Phosphoglycerate mutase (PP_3923), Pseudomonas putida

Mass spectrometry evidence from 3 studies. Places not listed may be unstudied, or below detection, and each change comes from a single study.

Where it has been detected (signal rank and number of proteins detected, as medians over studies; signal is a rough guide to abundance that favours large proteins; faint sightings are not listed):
* cultured cells; rank 1700 of 3200 (2 studies, 870 to 2500)

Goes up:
* CRISPRi PP_0368+PP_0437 vs control strain — Pseudomonas putida KT2440 CRISPRi strains engineered for isoprenol production — 2.9x (n=3)
* CRISPRi PP_0368+PP_0812+PP_0813+PP_0815 vs control strain — Pseudomonas putida KT2440 CRISPRi strains engineered for isoprenol production — 4.1x (n=3)
* CRISPRi PP_0368+PP_0812+PP_0814 vs control strain — Pseudomonas putida KT2440 CRISPRi strains engineered for isoprenol production — 3.7x (n=3)
* CRISPRi PP_0368+PP_0812+PP_0815+PP_2136 vs control strain — Pseudomonas putida KT2440 CRISPRi strains engineered for isoprenol production — 5.5x (n=3); this study has 3 more such comparisons